## Protein abundance in human CRL-1620 brain cancer cells grown in DMEM (rows 1–269 of 2159)

CRL-1620 is a human brain cancer cell line. Here it was grown in DMEM, a standard commercial medium high in glucose and glutamine, and whole-cell lysates were analysed by label-free LC-MS/MS. The cells were part of a comparison with Plasmax, a medium built to match human plasma nutrient levels.

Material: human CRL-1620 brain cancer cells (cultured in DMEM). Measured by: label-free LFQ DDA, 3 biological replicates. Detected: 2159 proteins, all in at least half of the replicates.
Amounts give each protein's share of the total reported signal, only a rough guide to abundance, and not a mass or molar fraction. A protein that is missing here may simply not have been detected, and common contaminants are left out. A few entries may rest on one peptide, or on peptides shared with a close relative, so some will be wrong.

{"Symbol": "ACTG1", "Protein id": "P63261", "Share (%)": 6.3}
{"Symbol": "S100A6", "Protein id": "P06703", "Share (%)": 2.3}
{"Symbol": "H2AFV", "Protein id": "H2AFV", "Share (%)": 2.3}
{"Symbol": "CALM3", "Protein id": "P0DP25", "Share (%)": 2}
{"Symbol": "TUBA1B", "Protein id": "P68363", "Share (%)": 1.5}
{"Symbol": "CALR", "Protein id": "P27797", "Share (%)": 1.5}
{"Symbol": "GAPDH", "Protein id": "P04406", "Share (%)": 1.4}
{"Symbol": "PPIA", "Protein id": "P62937", "Share (%)": 1.3}
{"Symbol": "SOD1", "Protein id": "P00441", "Share (%)": 1.2}
{"Symbol": "YWHAZ", "Protein id": "P63104", "Share (%)": 1}
{"Symbol": "ENO1", "Protein id": "P06733", "Share (%)": 0.98}
{"Symbol": "TXN", "Protein id": "P10599", "Share (%)": 0.9}
{"Symbol": "ANXA2", "Protein id": "P07355", "Share (%)": 0.89}
{"Symbol": "HSP90AB1", "Protein id": "P08238", "Share (%)": 0.79}
{"Symbol": "HIST1H2AJ", "Protein id": "HIST1H2AJ", "Share (%)": 0.79}
{"Symbol": "TPM4", "Protein id": "P67936", "Share (%)": 0.76}
{"Symbol": "VIM", "Protein id": "P08670", "Share (%)": 0.74}
{"Symbol": "TUBB4B", "Protein id": "P68371", "Share (%)": 0.73}
{"Symbol": "ALDOA", "Protein id": "P04075", "Share (%)": 0.71}
{"Symbol": "PKM", "Protein id": "P14618", "Share (%)": 0.65}
{"Symbol": "RPS27A", "Protein id": "P62979", "Share (%)": 0.64}
{"Symbol": "ACTN4", "Protein id": "O43707", "Share (%)": 0.64}
{"Symbol": "UCHL1", "Protein id": "P09936", "Share (%)": 0.63}
{"Symbol": "LGALS1", "Protein id": "P09382", "Share (%)": 0.63}
{"Symbol": "PFN1", "Protein id": "P07737", "Share (%)": 0.61}
{"Symbol": "UBE2N", "Protein id": "P61088", "Share (%)": 0.6}
{"Symbol": "S100A4", "Protein id": "P26447", "Share (%)": 0.59}
{"Symbol": "YWHAE", "Protein id": "P62258", "Share (%)": 0.59}
{"Symbol": "HIST3H2BB", "Protein id": "HIST3H2BB", "Share (%)": 0.58}
{"Symbol": "HNRNPK", "Protein id": "P61978", "Share (%)": 0.55}
{"Symbol": "NPM1", "Protein id": "P06748", "Share (%)": 0.52}
{"Symbol": "PSAP", "Protein id": "P07602", "Share (%)": 0.51}
{"Symbol": "GSTP1", "Protein id": "P09211", "Share (%)": 0.49}
{"Symbol": "HIST1H4A", "Protein id": "HIST1H4A", "Share (%)": 0.48}
{"Symbol": "SET", "Protein id": "Q01105", "Share (%)": 0.48}
{"Symbol": "HSP90AA1", "Protein id": "P07900", "Share (%)": 0.48}
{"Symbol": "P4HB", "Protein id": "P07237", "Share (%)": 0.47}
{"Symbol": "ANXA1", "Protein id": "P04083", "Share (%)": 0.44}
{"Symbol": "YWHAG", "Protein id": "P61981", "Share (%)": 0.44}
{"Symbol": "CFL1", "Protein id": "P23528", "Share (%)": 0.42}
{"Symbol": "NME2", "Protein id": "P22392", "Share (%)": 0.42}
{"Symbol": "TUBA1A", "Protein id": "Q71U36", "Share (%)": 0.42}
{"Symbol": "MT2A", "Protein id": "P02795", "Share (%)": 0.41}
{"Symbol": "HIST1H1E", "Protein id": "HIST1H1E", "Share (%)": 0.41}
{"Symbol": "TMSB4X", "Protein id": "P62328", "Share (%)": 0.41}
{"Symbol": "TUBB", "Protein id": "P07437", "Share (%)": 0.4}
{"Symbol": "HSPB1", "Protein id": "P04792", "Share (%)": 0.39}
{"Symbol": "LDHA", "Protein id": "P00338", "Share (%)": 0.38}
{"Symbol": "HSPA8", "Protein id": "P11142", "Share (%)": 0.36}
{"Symbol": "PRDX1", "Protein id": "Q06830", "Share (%)": 0.35}
{"Symbol": "QPRT", "Protein id": "Q15274", "Share (%)": 0.35}
{"Symbol": "HNRNPA2B1", "Protein id": "P22626", "Share (%)": 0.35}
{"Symbol": "ANXA5", "Protein id": "P08758", "Share (%)": 0.35}
{"Symbol": "TAGLN2", "Protein id": "P37802", "Share (%)": 0.35}
{"Symbol": "MYL6", "Protein id": "P60660", "Share (%)": 0.34}
{"Symbol": "MDH2", "Protein id": "P40926", "Share (%)": 0.34}
{"Symbol": "CSE1L", "Protein id": "P55060", "Share (%)": 0.33}
{"Symbol": "RPLP2", "Protein id": "P05387", "Share (%)": 0.33}
{"Symbol": "TPI1", "Protein id": "P60174", "Share (%)": 0.33}
{"Symbol": "CSTB", "Protein id": "P04080", "Share (%)": 0.32}
{"Symbol": "H3F3A", "Protein id": "H3F3A", "Share (%)": 0.31}
{"Symbol": "HSPD1", "Protein id": "P10809", "Share (%)": 0.31}
{"Symbol": "S100A11", "Protein id": "P31949", "Share (%)": 0.29}
{"Symbol": "CANX", "Protein id": "P27824", "Share (%)": 0.29}
{"Symbol": "ALDOC", "Protein id": "P09972", "Share (%)": 0.29}
{"Symbol": "HSPA6", "Protein id": "P17066", "Share (%)": 0.28}
{"Symbol": "NAP1L1", "Protein id": "P55209", "Share (%)": 0.28}
{"Symbol": "NCL", "Protein id": "P19338", "Share (%)": 0.27}
{"Symbol": "CYB5B", "Protein id": "O43169", "Share (%)": 0.26}
{"Symbol": "TKT", "Protein id": "P29401", "Share (%)": 0.26}
{"Symbol": "FLNA", "Protein id": "P21333", "Share (%)": 0.26}
{"Symbol": "LDHB", "Protein id": "P07195", "Share (%)": 0.26}
{"Symbol": "HSPA5", "Protein id": "P11021", "Share (%)": 0.25}
{"Symbol": "RPLP1", "Protein id": "P05386", "Share (%)": 0.25}
{"Symbol": "PEBP1", "Protein id": "P30086", "Share (%)": 0.23}
{"Symbol": "PEA15", "Protein id": "Q15121", "Share (%)": 0.23}
{"Symbol": "YWHAQ", "Protein id": "P27348", "Share (%)": 0.22}
{"Symbol": "DPYSL3", "Protein id": "Q14195", "Share (%)": 0.22}
{"Symbol": "SUMO4", "Protein id": "Q6EEV6", "Share (%)": 0.22}
{"Symbol": "HNRNPH1", "Protein id": "P31943", "Share (%)": 0.2}
{"Symbol": "PGAM1", "Protein id": "P18669", "Share (%)": 0.2}
{"Symbol": "EEF1B2", "Protein id": "P24534", "Share (%)": 0.2}
{"Symbol": "EEF2", "Protein id": "P13639", "Share (%)": 0.2}
{"Symbol": "GPI", "Protein id": "P06744", "Share (%)": 0.19}
{"Symbol": "ANXA6", "Protein id": "P08133", "Share (%)": 0.19}
{"Symbol": "HNRNPA1", "Protein id": "P09651", "Share (%)": 0.19}
{"Symbol": "CALU", "Protein id": "O43852", "Share (%)": 0.19}
{"Symbol": "YWHAB", "Protein id": "P31946", "Share (%)": 0.19}
{"Symbol": "HNRNPD", "Protein id": "Q14103", "Share (%)": 0.19}
{"Symbol": "FASN", "Protein id": "P49327", "Share (%)": 0.19}
{"Symbol": "EIF5A", "Protein id": "P63241", "Share (%)": 0.18}
{"Symbol": "CLIC1", "Protein id": "O00299", "Share (%)": 0.18}
{"Symbol": "GRN", "Protein id": "P28799", "Share (%)": 0.18}
{"Symbol": "MDH1", "Protein id": "P40925", "Share (%)": 0.17}
{"Symbol": "DBI", "Protein id": "P07108", "Share (%)": 0.17}
{"Symbol": "PRDX3", "Protein id": "P30048", "Share (%)": 0.17}
{"Symbol": "PHB", "Protein id": "PHB", "Share (%)": 0.17}
{"Symbol": "CBX3", "Protein id": "Q13185", "Share (%)": 0.16}
{"Symbol": "HIST1H2BL", "Protein id": "HIST1H2BL", "Share (%)": 0.16}
{"Symbol": "ATP5B", "Protein id": "ATP5B", "Share (%)": 0.15}
{"Symbol": "KRT18", "Protein id": "P05783", "Share (%)": 0.15}
{"Symbol": "MVP", "Protein id": "Q14764", "Share (%)": 0.15}
{"Symbol": "PRKCSH", "Protein id": "P14314", "Share (%)": 0.15}
{"Symbol": "CUTA", "Protein id": "O60888", "Share (%)": 0.15}
{"Symbol": "PRDX6", "Protein id": "P30041", "Share (%)": 0.14}
{"Symbol": "PDIA3", "Protein id": "P30101", "Share (%)": 0.14}
{"Symbol": "HSP90B1", "Protein id": "P14625", "Share (%)": 0.14}
{"Symbol": "ACTB", "Protein id": "P60709", "Share (%)": 0.14}
{"Symbol": "TCP1", "Protein id": "P17987", "Share (%)": 0.14}
{"Symbol": "PDIA6", "Protein id": "Q15084", "Share (%)": 0.14}
{"Symbol": "PGK1", "Protein id": "P00558", "Share (%)": 0.14}
{"Symbol": "MARCKS", "Protein id": "P29966", "Share (%)": 0.13}
{"Symbol": "ANXA4", "Protein id": "P09525", "Share (%)": 0.13}
{"Symbol": "NME1", "Protein id": "P15531", "Share (%)": 0.13}
{"Symbol": "ARHGDIA", "Protein id": "P52565", "Share (%)": 0.13}
{"Symbol": "RPSA", "Protein id": "P08865", "Share (%)": 0.13}
{"Symbol": "HNRNPF", "Protein id": "P52597", "Share (%)": 0.13}
{"Symbol": "HIST1H1B", "Protein id": "HIST1H1B", "Share (%)": 0.13}
{"Symbol": "HSP90AB2P", "Protein id": "Q58FF8", "Share (%)": 0.13}
{"Symbol": "TPM3", "Protein id": "P06753", "Share (%)": 0.12}
{"Symbol": "C1QBP", "Protein id": "Q07021", "Share (%)": 0.12}
{"Symbol": "EIF4H", "Protein id": "Q15056", "Share (%)": 0.12}
{"Symbol": "HNRNPC", "Protein id": "P07910", "Share (%)": 0.12}
{"Symbol": "FKBP1A", "Protein id": "P62942", "Share (%)": 0.12}
{"Symbol": "RAD23B", "Protein id": "P54727", "Share (%)": 0.12}
{"Symbol": "PDXK", "Protein id": "O00764", "Share (%)": 0.12}
{"Symbol": "VCP", "Protein id": "P55072", "Share (%)": 0.12}
{"Symbol": "ADH5", "Protein id": "P11766", "Share (%)": 0.12}
{"Symbol": "RCN1", "Protein id": "Q15293", "Share (%)": 0.12}
{"Symbol": "RPLP0", "Protein id": "P05388", "Share (%)": 0.12}
{"Symbol": "ARF4", "Protein id": "P18085", "Share (%)": 0.12}
{"Symbol": "GSN", "Protein id": "P06396", "Share (%)": 0.11}
{"Symbol": "SSB", "Protein id": "P05455", "Share (%)": 0.11}
{"Symbol": "HNRNPU", "Protein id": "Q00839", "Share (%)": 0.11}
{"Symbol": "AHNAK", "Protein id": "Q09666", "Share (%)": 0.11}
{"Symbol": "DBN1", "Protein id": "Q16643", "Share (%)": 0.11}
{"Symbol": "ATP5A1", "Protein id": "ATP5A1", "Share (%)": 0.11}
{"Symbol": "CTSB", "Protein id": "P07858", "Share (%)": 0.11}
{"Symbol": "ANP32A", "Protein id": "P39687", "Share (%)": 0.11}
{"Symbol": "TUBB3", "Protein id": "Q13509", "Share (%)": 0.11}
{"Symbol": "GANAB", "Protein id": "Q14697", "Share (%)": 0.11}
{"Symbol": "PCBP1", "Protein id": "Q15365", "Share (%)": 0.1}
{"Symbol": "SPARC", "Protein id": "P09486", "Share (%)": 0.1}
{"Symbol": "YBX1", "Protein id": "P67809", "Share (%)": 0.1}
{"Symbol": "LMNA", "Protein id": "P02545", "Share (%)": 0.1}
{"Symbol": "FUS", "Protein id": "P35637", "Share (%)": 0.1}
{"Symbol": "DPYSL2", "Protein id": "Q16555", "Share (%)": 0.1}
{"Symbol": "CIRBP", "Protein id": "Q14011", "Share (%)": 0.099}
{"Symbol": "EEF1G", "Protein id": "P26641", "Share (%)": 0.099}
{"Symbol": "TUBB8", "Protein id": "Q3ZCM7", "Share (%)": 0.099}
{"Symbol": "ACTN1", "Protein id": "P12814", "Share (%)": 0.099}
{"Symbol": "PPP2R1A", "Protein id": "P30153", "Share (%)": 0.098}
{"Symbol": "LASP1", "Protein id": "Q14847", "Share (%)": 0.098}
{"Symbol": "EIF6", "Protein id": "P56537", "Share (%)": 0.098}
{"Symbol": "VCL", "Protein id": "P18206", "Share (%)": 0.095}
{"Symbol": "CLTC", "Protein id": "Q00610", "Share (%)": 0.095}
{"Symbol": "RTN4", "Protein id": "Q9NQC3", "Share (%)": 0.094}
{"Symbol": "NACA", "Protein id": "NACA", "Share (%)": 0.093}
{"Symbol": "HNRNPM", "Protein id": "P52272", "Share (%)": 0.093}
{"Symbol": "GOT2", "Protein id": "P00505", "Share (%)": 0.092}
{"Symbol": "EEF1D", "Protein id": "P29692", "Share (%)": 0.092}
{"Symbol": "CAPG", "Protein id": "P40121", "Share (%)": 0.091}
{"Symbol": "GLO1", "Protein id": "Q04760", "Share (%)": 0.091}
{"Symbol": "HINT1", "Protein id": "P49773", "Share (%)": 0.091}
{"Symbol": "MSN", "Protein id": "P26038", "Share (%)": 0.09}
{"Symbol": "PTGES3", "Protein id": "Q15185", "Share (%)": 0.09}
{"Symbol": "RPS5", "Protein id": "P46782", "Share (%)": 0.09}
{"Symbol": "PABPC1", "Protein id": "P11940", "Share (%)": 0.089}
{"Symbol": "CLCC1", "Protein id": "Q96S66", "Share (%)": 0.088}
{"Symbol": "PRPF6", "Protein id": "O94906", "Share (%)": 0.087}
{"Symbol": "RPL23A", "Protein id": "P62750", "Share (%)": 0.087}
{"Symbol": "RPL31", "Protein id": "P62899", "Share (%)": 0.087}
{"Symbol": "GDI2", "Protein id": "P50395", "Share (%)": 0.087}
{"Symbol": "PHPT1", "Protein id": "Q9NRX4", "Share (%)": 0.086}
{"Symbol": "SOD2", "Protein id": "P04179", "Share (%)": 0.085}
{"Symbol": "RAB1B", "Protein id": "Q9H0U4", "Share (%)": 0.085}
{"Symbol": "RCN2", "Protein id": "Q14257", "Share (%)": 0.085}
{"Symbol": "CAV1", "Protein id": "Q03135", "Share (%)": 0.085}
{"Symbol": "RNH1", "Protein id": "P13489", "Share (%)": 0.084}
{"Symbol": "SSBP1", "Protein id": "Q04837", "Share (%)": 0.083}
{"Symbol": "FLNB", "Protein id": "O75369", "Share (%)": 0.083}
{"Symbol": "SPTAN1", "Protein id": "Q13813", "Share (%)": 0.083}
{"Symbol": "IQGAP1", "Protein id": "P46940", "Share (%)": 0.081}
{"Symbol": "GSTO1", "Protein id": "P78417", "Share (%)": 0.081}
{"Symbol": "PSMA5", "Protein id": "P28066", "Share (%)": 0.081}
{"Symbol": "PLEC", "Protein id": "Q15149", "Share (%)": 0.08}
{"Symbol": "VDAC2", "Protein id": "P45880", "Share (%)": 0.08}
{"Symbol": "RPL12", "Protein id": "P30050", "Share (%)": 0.079}
{"Symbol": "MYH9", "Protein id": "P35579", "Share (%)": 0.079}
{"Symbol": "ACAT2", "Protein id": "Q9BWD1", "Share (%)": 0.079}
{"Symbol": "SRSF1", "Protein id": "Q07955", "Share (%)": 0.078}
{"Symbol": "PCBP2", "Protein id": "Q15366", "Share (%)": 0.078}
{"Symbol": "VDAC1", "Protein id": "P21796", "Share (%)": 0.078}
{"Symbol": "MYL12A", "Protein id": "P19105", "Share (%)": 0.078}
{"Symbol": "MAP4", "Protein id": "P27816", "Share (%)": 0.078}
{"Symbol": "TUBB2A", "Protein id": "Q13885", "Share (%)": 0.078}
{"Symbol": "SYNCRIP", "Protein id": "O60506", "Share (%)": 0.077}
{"Symbol": "SLC25A6", "Protein id": "P12236", "Share (%)": 0.076}
{"Symbol": "STIP1", "Protein id": "P31948", "Share (%)": 0.076}
{"Symbol": "PTMA", "Protein id": "P06454", "Share (%)": 0.075}
{"Symbol": "FABP3", "Protein id": "P05413", "Share (%)": 0.075}
{"Symbol": "TPM2", "Protein id": "P07951", "Share (%)": 0.075}
{"Symbol": "HNRNPDL", "Protein id": "O14979", "Share (%)": 0.075}
{"Symbol": "TBCA", "Protein id": "O75347", "Share (%)": 0.074}
{"Symbol": "TXNDC5", "Protein id": "Q8NBS9", "Share (%)": 0.074}
{"Symbol": "HSPE1", "Protein id": "P61604", "Share (%)": 0.074}
{"Symbol": "HSP90AB4P", "Protein id": "Q58FF6", "Share (%)": 0.073}
{"Symbol": "EIF4A1", "Protein id": "P60842", "Share (%)": 0.073}
{"Symbol": "PTBP1", "Protein id": "P26599", "Share (%)": 0.072}
{"Symbol": "SERPINH1", "Protein id": "P50454", "Share (%)": 0.072}
{"Symbol": "ECH1", "Protein id": "Q13011", "Share (%)": 0.072}
{"Symbol": "SEPTIN2", "Protein id": "Q15019", "Share (%)": 0.071}
{"Symbol": "SLC9A3R1", "Protein id": "SLC9A3R1", "Share (%)": 0.071}
{"Symbol": "HIST1H1C", "Protein id": "HIST1H1C", "Share (%)": 0.07}
{"Symbol": "RAN", "Protein id": "P62826", "Share (%)": 0.07}
{"Symbol": "LAMP1", "Protein id": "P11279", "Share (%)": 0.069}
{"Symbol": "UBA1", "Protein id": "P22314", "Share (%)": 0.069}
{"Symbol": "HLA-C", "Protein id": "P10321", "Share (%)": 0.069}
{"Symbol": "CS", "Protein id": "O75390", "Share (%)": 0.069}
{"Symbol": "MTPN", "Protein id": "P58546", "Share (%)": 0.069}
{"Symbol": "TALDO1", "Protein id": "P37837", "Share (%)": 0.069}
{"Symbol": "EZR", "Protein id": "P15311", "Share (%)": 0.069}
{"Symbol": "ALYREF", "Protein id": "Q86V81", "Share (%)": 0.069}
{"Symbol": "PSMA7", "Protein id": "O14818", "Share (%)": 0.068}
{"Symbol": "CPPED1", "Protein id": "Q9BRF8", "Share (%)": 0.068}
{"Symbol": "PSMA4", "Protein id": "P25789", "Share (%)": 0.068}
{"Symbol": "CAPN2", "Protein id": "P17655", "Share (%)": 0.068}
{"Symbol": "SCRN1", "Protein id": "Q12765", "Share (%)": 0.068}
{"Symbol": "VAT1", "Protein id": "Q99536", "Share (%)": 0.067}
{"Symbol": "DSTN", "Protein id": "P60981", "Share (%)": 0.067}
{"Symbol": "PARK7", "Protein id": "Q99497", "Share (%)": 0.067}
{"Symbol": "CD44", "Protein id": "P16070", "Share (%)": 0.067}
{"Symbol": "SH3BGRL3", "Protein id": "Q9H299", "Share (%)": 0.067}
{"Symbol": "TXNRD1", "Protein id": "Q16881", "Share (%)": 0.066}
{"Symbol": "HSPA1B", "Protein id": "P0DMV9", "Share (%)": 0.066}
{"Symbol": "CKAP4", "Protein id": "Q07065", "Share (%)": 0.065}
{"Symbol": "SKP1", "Protein id": "P63208", "Share (%)": 0.064}
{"Symbol": "PCNA", "Protein id": "P12004", "Share (%)": 0.064}
{"Symbol": "CAPRIN1", "Protein id": "Q14444", "Share (%)": 0.064}
{"Symbol": "TPP1", "Protein id": "O14773", "Share (%)": 0.064}
{"Symbol": "SYNE1", "Protein id": "Q8NF91", "Share (%)": 0.064}
{"Symbol": "ACLY", "Protein id": "P53396", "Share (%)": 0.064}
{"Symbol": "NES", "Protein id": "P48681", "Share (%)": 0.064}
{"Symbol": "RAB6A", "Protein id": "P20340", "Share (%)": 0.064}
{"Symbol": "RPL9", "Protein id": "P32969", "Share (%)": 0.063}
{"Symbol": "AKR1B1", "Protein id": "P15121", "Share (%)": 0.063}
{"Symbol": "AHCY", "Protein id": "P23526", "Share (%)": 0.062}
{"Symbol": "HIST2H3A", "Protein id": "HIST2H3A", "Share (%)": 0.061}
{"Symbol": "HSPA9", "Protein id": "P38646", "Share (%)": 0.061}
{"Symbol": "CNBP", "Protein id": "P62633", "Share (%)": 0.06}
{"Symbol": "SLC25A3", "Protein id": "Q00325", "Share (%)": 0.06}
{"Symbol": "DPY30", "Protein id": "Q9C005", "Share (%)": 0.06}
{"Symbol": "GLUD1", "Protein id": "P00367", "Share (%)": 0.06}
{"Symbol": "PSMD2", "Protein id": "Q13200", "Share (%)": 0.059}
{"Symbol": "ITGB1", "Protein id": "P05556", "Share (%)": 0.059}
{"Symbol": "CSRP1", "Protein id": "P21291", "Share (%)": 0.059}
{"Symbol": "RPS3", "Protein id": "P23396", "Share (%)": 0.059}
{"Symbol": "CCT2", "Protein id": "P78371", "Share (%)": 0.059}
{"Symbol": "UBE2V1", "Protein id": "Q13404", "Share (%)": 0.059}
{"Symbol": "DLD", "Protein id": "P09622", "Share (%)": 0.059}
{"Symbol": "RPS10", "Protein id": "P46783", "Share (%)": 0.059}
{"Symbol": "CTSA", "Protein id": "P10619", "Share (%)": 0.058}
{"Symbol": "ARF1", "Protein id": "P84077", "Share (%)": 0.058}
{"Symbol": "SNRPD1", "Protein id": "P62314", "Share (%)": 0.058}
{"Symbol": "THAP5", "Protein id": "Q7Z6K1", "Share (%)": 0.058}
{"Symbol": "APOA1BP", "Protein id": "APOA1BP", "Share (%)": 0.057}
{"Symbol": "HSPA4", "Protein id": "P34932", "Share (%)": 0.057}
{"Symbol": "CCT6A", "Protein id": "P40227", "Share (%)": 0.057}
{"Symbol": "CD81", "Protein id": "P60033", "Share (%)": 0.057}

Many of the most abundant proteins are cytoskeletal (actin, tubulins, vimentin, profilin, cofilin) and glycolytic (GAPDH, enolase, aldolase A, pyruvate kinase, LDHA). S100A6, S100A4 and annexins A1 and A2 also rank high. The neuronal deubiquitinase UCHL1 is among the top proteins.